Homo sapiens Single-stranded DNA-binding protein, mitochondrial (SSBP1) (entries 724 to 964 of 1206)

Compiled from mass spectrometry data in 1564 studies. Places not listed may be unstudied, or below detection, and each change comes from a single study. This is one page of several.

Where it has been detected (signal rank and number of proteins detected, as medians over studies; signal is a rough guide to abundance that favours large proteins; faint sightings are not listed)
carotid artery	rank 920 of 2200 (1 study)
HPAC cells	rank 970 of 2400 (3 studies, 450 to 1100)
NUGC cells	rank 940 of 2200 (1 study)
breast	rank 940 of 2300 (6 studies, 340 to 1100)
internal thoracic artery endothelial cells	rank 1100 of 3000 (1 study)
HFE cells	rank 810 of 1700 (1 study)
iPSC-derived neural stem cells (Homo sapiens with Dengue virus)	rank 770 of 1500 (1 study)
OE33 cells	rank 1300 of 4600 (2 studies, 1200 to 1500)
endothelial cells	rank 1000 of 2700 (2 studies, 460 to 1600)
placenta barrier model	rank 1700 of 7000 (1 study)
carotid atherosclerotic plaque	rank 1100 of 3000 (2 studies, 680 to 1500)
oral squamous cell carcinoma	rank 1400 of 4600 (1 study)
endometrium	rank 1300 of 4000 (1 study)
decidua	rank 870 of 1900 (1 study)
dentate gyrus	rank 1400 of 4900 (1 study)
UPMM2 cells	rank 1100 of 3000 (1 study)
colon submucosa/wall	rank 1100 of 3000 (1 study)
UPMM3 cells	rank 1200 of 3200 (1 study)
HK-2 cells (Homo sapiens with Severe acute respiratory syndrome coronavirus 2)	rank 1300 of 4300 (1 study)
SNU-C5 cells	rank 1800 of 8000 (1 study)
prostate tumor orthograft (Homo sapiens with Mus musculus)	rank 1100 of 3000 (1 study)
iPSC-derived neural stem cells	rank 800 of 1500 (1 study)
pluripotent stem cell-derived neurons	rank 1300 of 4100 (1 study)
paraganglioma	rank 1200 of 3500 (1 study)
KG-1a cells	rank 1600 of 6000 (1 study)
92-1 cells	rank 1100 of 2900 (1 study)
prefrontal cortex	rank 850 of 1600 (3 studies, 560 to 1000)
gastric tumor stroma	rank 830 of 1500 (1 study)
foreskin fibroblasts	rank 1100 of 3000 (3 studies, 680 to 1800)
HFF cells infected with parasites (Toxoplasma gondii with Homo sapiens)	rank 1300 of 4000 (1 study)
OCI-Ly1 cells	rank 1900 of 7900 (1 study)
oral squamous cell carcinoma tissue	rank 870 of 1700 (1 study)
type 2 skeletal muscle fibers	rank 920 of 1900 (1 study)
blood platelets	rank 1100 of 2600 (4 studies, 480 to 1800)
dermal microvascular endothelial cells	rank 1800 of 6700 (2 studies, 540 to 3000)
bone marrow reticulocytes	rank 900 of 1700 (1 study)
Hep3B2.1-7 cells	rank 1800 of 6600 (1 study)
CHP-212 cells	rank 950 of 1900 (1 study)
HCA2 fibroblasts	rank 960 of 2000 (1 study)
EGI-1 cells	rank 1700 of 5800 (1 study)
fibroblasts (Homo sapiens with Human betaherpesvirus 5)	rank 1800 of 6900 (1 study)
placental villi (Homo sapiens with Zika virus)	rank 1200 of 3200 (1 study)
SET-2 cells	rank 1700 of 5900 (1 study)
placental villi	rank 1300 of 3200 (1 study)
low-grade serous ovarian cancer cells	rank 1300 of 3400 (1 study)
NBL-S cells	rank 1400 of 3900 (1 study)
monocyte-derived dendritic cells	rank 1000 of 2100 (1 study)
H292 cells	rank 920 of 1700 (1 study)
infrarenal aorta	rank 1100 of 2300 (1 study)
WI-38 cells	rank 1100 of 2500 (1 study)
MRC-5 cells	rank 1600 of 4700 (2 studies, 1300 to 1900)
ovarian clear cell carcinoma cells	rank 1800 of 6100 (1 study)
femoral artery	rank 1400 of 3600 (1 study)
tubulointerstitium	rank 830 of 1300 (1 study)
glomerulus	rank 1000 of 1800 (2 studies, 970 to 1100)
saliva	rank 820 of 1200 (1 study)
myoblasts (Homo sapiens with Zika virus)	rank 1400 of 3300 (1 study)
JJN-3 cells	rank 2200 of 8400 (1 study)
visceral adipose tissue	rank 1100 of 2300 (1 study)
gingival crevicular fluid (Homo sapiens with microbial community)	rank 1200 of 2500 (1 study)
neutrophils	rank 1300 of 2900 (5 studies, 1000 to 1700)
intestine	rank 1200 of 2400 (2 studies, 730 to 1600)
PeTa cells	rank 1500 of 3700 (1 study)
left atrial appendage	rank 1100 of 2200 (1 study)
adipose-derived stem cells	rank 1300 of 3100 (1 study)
iPSC-derived neural stem cells (Homo sapiens with Zika virus)	rank 940 of 1500 (1 study)
LS180 cells	rank 2500 of 11000 (1 study)
MKN cells	rank 1200 of 2200 (1 study)
KM12L4a cells	rank 1900 of 5600 (1 study)
lentoid bodies	rank 2300 of 8700 (1 study)
A549 cells (Homo sapiens with Influenza B virus)	rank 1800 of 5300 (1 study)
ACH-3P cells	rank 1300 of 2600 (1 study)
urothelial tumor cells	rank 1600 of 3700 (1 study)
Mast97 cells	rank 2400 of 8700 (1 study)
N/TERT keratinocytes	rank 1800 of 4700 (1 study)
U1 cells (Homo sapiens with Human immunodeficiency virus 1)	rank 2100 of 6400 (1 study)
stem cell-derived cerebral organoids	rank 1900 of 5600 (1 study)
low-density neutrophils	rank 1500 of 3200 (1 study)
Ishikawa cells	rank 1900 of 5400 (2 studies, 940 to 2900)
aortic valve	rank 1600 of 3800 (1 study)
mitral valve	rank 1400 of 3000 (1 study)
HCCLM3 cells	rank 2000 of 5800 (1 study)
OECM-1 cells	rank 2200 of 6700 (1 study)
bile	rank 1200 of 2000 (2 studies, 1000 to 1400)
nasal mucosa	rank 1700 of 4000 (1 study)
pancreatic tumor stroma	rank 1200 of 1900 (1 study)
KCNR cells	rank 2600 of 8700 (1 study)
PEO1 cells	rank 2200 of 6300 (1 study)
MEL202 R625G-DEG cells	rank 2500 of 7900 (1 study)
muscle-tendon tissue	rank 1500 of 3000 (1 study)
oocytes	rank 1200 of 1900 (1 study)
NCI-H1568 cells	rank 2400 of 7200 (1 study)
NCI-H292 cells	rank 1300 of 2000 (1 study)
BxPC-3 cells	rank 1700 of 3300 (3 studies, 560 to 1800)
meibomian gland carcinoma cells	rank 1800 of 3800 (1 study)
SCaBER cells	rank 2100 of 5400 (1 study)
occipital cortex	rank 1800 of 3800 (1 study)
circulating osteoprogenitor cells	rank 1600 of 2900 (1 study)
urothelial tumoroids	rank 1800 of 3800 (1 study)
SW1990 cells	rank 2500 of 7000 (1 study)
iPSC-derived retinal pigment epithelium	rank 2600 of 7600 (1 study)
KBM-7 cells	rank 2600 of 7500 (1 study)
NCI-H660 cells	rank 2900 of 9500 (1 study)
sputum	rank 1500 of 2600 (1 study)
urine	rank 1500 of 2300 (1 study)
T2 cells	rank 2100 of 4700 (1 study)
LM3 cells	rank 2300 of 5300 (1 study)
spleen	rank 1800 of 3200 (1 study)
myospheres	rank 1600 of 2500 (1 study)
blood	rank 1900 of 3400 (1 study)
SCC61 cells	rank 1900 of 3300 (1 study)
ABC-1 cells	rank 1900 of 3300 (1 study)
cardiac microtissue	rank 1900 of 3300 (1 study)
parietal cortex	rank 2000 of 3700 (1 study)
OCI cells	rank 1800 of 2900 (1 study)
MAST109 cells	rank 3200 of 8700 (1 study)
pleura	rank 2600 of 5500 (1 study)
Flp-In T-REx 293 cells	rank 3200 of 8300 (1 study)
SiHa cells (Homo sapiens with Human papillomavirus type 16)	rank 2200 of 3900 (1 study)
HUVEC-CS cells	rank 2800 of 5900 (1 study)
MDA-MB-231-LM2 cells	rank 2700 of 5600 (1 study)
bronchial epithelial cells (Homo sapiens with Severe acute respiratory syndrome coronavirus 2)	rank 2600 of 5400 (1 study)
SW480 and SW620 cells	rank 2200 of 3700 (1 study)
K029A cells	rank 3000 of 6600 (1 study)
HFFF2 cells (Homo sapiens with Human betaherpesvirus 5)	rank 3100 of 6800 (1 study)
bronchial epithelial cells (Homo sapiens with Severe acute respiratory syndrome-related coronavirus)	rank 2800 of 5400 (1 study)
HFFF2 cells	rank 3200 of 6700 (1 study)
D283 Med cells	rank 3800 of 9600 (1 study)
LM2 cells	rank 3400 of 7400 (1 study)
fibroblasts (Homo sapiens with Murine respirovirus)	rank 3500 of 7300 (1 study)
CHME3 cells	rank 2500 of 3800 (1 study)
H9 embryonic stem cells	rank 2800 of 4600 (1 study)
OV231 cells	rank 4800 of 7200 (1 study)

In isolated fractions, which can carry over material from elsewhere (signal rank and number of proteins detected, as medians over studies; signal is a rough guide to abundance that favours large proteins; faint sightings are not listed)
HEK293F cells, microsomes	rank 11 of 3500 (1 study)
K562 cells, mitochondria soluble fraction	rank 11 of 2200 (1 study)
HEK293T cells, mitochondria	rank 25 of 2800 (3 studies, 5 to 82)
SH-SY5Y cells, mitochondria	rank 28 of 3000 (1 study)
MDA-MB-231 cells, membranes	rank 44 of 4300 (1 study)
HEK293 cells, mitochondria	rank 49 of 2900 (7 studies, 7 to 180)
HAP1 cells, mitochondria	rank 51 of 2700 (1 study)
K562 cells, mitochondria	rank 59 of 3100 (1 study)
MDA-MB-231 cells, nucleus	rank 73 of 4600 (1 study)
MCF-12F cells, mitochondria	rank 57 of 2100 (1 study)
U2OS cells, mitochondrial membranes	rank 79 of 3600 (1 study)
glioblastoma cells, mitochondria-associated membranes	rank 140 of 7500 (1 study)
U2OS cells, mitochondria-enriched membranes	rank 100 of 3900 (1 study)
K562 cells, mitochondria insoluble fraction	rank 94 of 2700 (1 study)
induced pluripotent stem cells, mitochondria-enriched membranes	rank 120 of 3300 (1 study)
HEK293F cells, cytoplasm	rank 170 of 5700 (1 study)
umbilical vein endothelial cells, mitochondria	rank 120 of 2900 (1 study)
apoptotic bodies, extracellular vesicles	rank 110 of 2200 (1 study)
engineered vascular tissue, ECM-enriched extract (guanidine)	rank 220 of 7800 (1 study)
HD-MB03 cells, nucleus	rank 120 of 2200 (1 study)
RPE1 cells, DNA-protein cross-links	rank 120 of 2200 (1 study)
IMR-90 cells, soluble fraction	rank 220 of 7100 (1 study)
MCF7 cells, membrane and organelle fraction	rank 110 of 1800 (1 study)
coronary artery endothelial cells, nucleus	rank 93 of 1200 (1 study)
U2OS cells, mitochondria	rank 130 of 2100 (1 study)
HCT116 cells, mitochondria	rank 120 of 1900 (2 studies, 68 to 180)
umbilical vein endothelial cells, mitochondria (Homo sapiens with Acinetobacter baumannii)	rank 150 of 2600 (1 study)
fibroblasts, mitochondria-enriched membranes	rank 160 of 3100 (1 study)
AMO-1 cells, cell surface	rank 180 of 3400 (1 study)
HEK293T cells, mitoribosomes	rank 74 of 580 (1 study)
kidney tubulointerstitium, extracellular matrix-enriched fraction	rank 120 of 1500 (1 study)
H1299 cells, nuclear inclusions	rank 180 of 3300 (1 study)
T47D cells, mitochondria	rank 150 of 2100 (1 study)
MDA-MB-231 cells, mitochondria	rank 160 of 2100 (1 study)
MM.1S cells, cell surface	rank 190 of 2900 (1 study)
keratinocytes, culture medium	rank 120 of 1200 (1 study)
iPSC-derived motor neurons, synaptosomes	rank 200 of 3300 (1 study)
liver, mitochondria	rank 79 of 480 (1 study)
glomerulus, extracellular matrix-enriched fraction	rank 120 of 1100 (1 study)
SH-SY5Y cells, extracellular neuromelanin-like granules	rank 170 of 1900 (1 study)
kidney organoids, cellular fraction	rank 250 of 4100 (1 study)
16HBE14o- cells, microvesicles	rank 240 of 3800 (1 study)
liver, RIPA-insoluble fraction	rank 160 of 1600 (1 study)
U2OS cells, chromatin	rank 240 of 3600 (2 studies, 110 to 380)
engineered vascular tissue, soluble extract	rank 360 of 8100 (1 study)
mammary epithelial cells, ribosomes	rank 130 of 880 (1 study)
HEK293 cells, soluble fraction	rank 280 of 4300 (1 study)
SU-DHL-5 cells, chromatin	rank 260 of 3400 (1 study)
HL-60 cells, nucleus	rank 200 of 1900 (1 study)
HCT116 cells, nucleus	rank 280 of 3500 (3 studies, 190 to 420)
activated naive B cells, membranes	rank 81 of 290 (1 study)
HEK293 cells, Sarkosyl-soluble fraction	rank 280 of 3300 (1 study)
BxPC-3 cells, culture medium	rank 240 of 2600 (1 study)
hippocampus, lysis buffer extract	rank 320 of 4300 (1 study)
fibroblasts, mitochondria	rank 230 of 2300 (1 study)
HEK293T cells, lysosomes	rank 260 of 2700 (1 study)
KBM-7 cells, chromatin	rank 280 of 3200 (1 study)
PC-3 cells, membranes	rank 350 of 4600 (1 study)
BEAS-2B cells, nucleus	rank 310 of 3600 (1 study)
MCF7 cells, nucleus	rank 160 of 980 (1 study)
substantia nigra, neuromelanin granules	rank 220 of 1800 (1 study)
DOK cells, migrasomes	rank 250 of 2300 (1 study)
MCF-7 cells, extracellular vesicles	rank 190 of 1200 (2 studies, 66 to 320)
PLB-985 cells, extracellular vesicles	rank 210 of 1400 (1 study)
SK-OV-3 cells, extracellular vesicles	rank 200 of 1200 (1 study)
K562 cells, lysosomes	rank 350 of 3700 (1 study)
foreskin fibroblasts, nucleus	rank 390 of 4500 (1 study)
pancreatic cancer cell lines, cell surface	rank 360 of 3600 (1 study)
foreskin fibroblasts, cytoplasm	rank 460 of 5900 (1 study)
HepG2 cells, mitochondria	rank 260 of 1700 (1 study)
HEK293F cells, nucleus	rank 470 of 5100 (1 study)
NCI-H358 cells in decellularized lung scaffold, extracellular matrix extract (Homo sapiens with Rattus norvegicus)	rank 390 of 3000 (1 study)
virions (Zaire ebolavirus with Homo sapiens)	rank 410 of 3300 (1 study)
KE-37 cells, centrosomes	rank 400 of 3000 (1 study)
KU812 cells, RNA-binding proteome	rank 270 of 1400 (1 study)
C91/PL cells, virions (Homo sapiens with Human T-lymphotropic virus 1)	rank 330 of 2100 (1 study)
K562 cells, extracellular vesicles	rank 310 of 1700 (2 studies, 290 to 330)
glioblastoma cells, culture medium	rank 360 of 2300 (1 study)
HEK293 cells, nucleoplasm	rank 460 of 3700 (2 studies, 49 to 870)
K562 cells, NP-40-soluble fraction	rank 560 of 5400 (1 study)
A549 cells, nucleus	rank 300 of 1500 (1 study)
cingulate gyrus, sarkosyl-insoluble fraction	rank 260 of 1100 (1 study)
cardiac progenitor cells, extracellular vesicles	rank 230 of 880 (1 study)
HEK293T cells, microsomes	rank 630 of 6400 (1 study)
HEK293T cells, culture medium	rank 310 of 1600 (1 study)
U2OS cells, microtubule-enriched residue	rank 420 of 2800 (1 study)
substantia nigra, synaptosomes	rank 260 of 1100 (1 study)
HEK293 cells, nucleus	rank 280 of 1200 (1 study)
HEK293 cells, exported nanoparticle-condensate complexes	rank 410 of 2500 (1 study)
PLB-985 cells, extracellular vesicles (Homo sapiens with Aspergillus fumigatus)	rank 320 of 1500 (1 study)
Jurkat cells, nucleus	rank 360 of 1900 (1 study)
NCI-H358 tumoroids, extracellular matrix extract	rank 430 of 2500 (1 study)
trophectoderm stem cells, nanovesicles	rank 410 of 2100 (1 study)
pancreatic cancer cell lines, nucleus	rank 480 of 2800 (1 study)
RPE-1 cells, cell-derived extracellular matrix	rank 320 of 1200 (1 study)
endothelial cells, extracellular vesicles	rank 300 of 1100 (1 study)
16HBE14o- cells, microvesicles (Homo sapiens with Mycobacteroides abscessus)	rank 620 of 4500 (1 study)
BLaER1 cells, chromatin	rank 650 of 4800 (1 study)
RT4 cells, amyloid fraction	rank 340 of 1300 (1 study)
MIA PaCa-2 cells, soluble fraction	rank 420 of 2000 (1 study)
HAP1 cells, nucleus	rank 470 of 2400 (1 study)
myeloma plasma cells, cell surface	rank 440 of 2000 (1 study)
LAPC-4 cells, extracellular vesicles	rank 730 of 5600 (1 study)
SW480 cells, culture medium	rank 590 of 3700 (2 studies, 520 to 670)
RKO cells, culture medium	rank 460 of 2200 (1 study)
brain microvascular endothelial cells, culture medium	rank 410 of 1700 (1 study)
K562 cells, lysosomal insoluble fraction	rank 600 of 3600 (1 study)
pancreatic ductal adenocarcinoma cells, secretome	rank 560 of 3100 (1 study)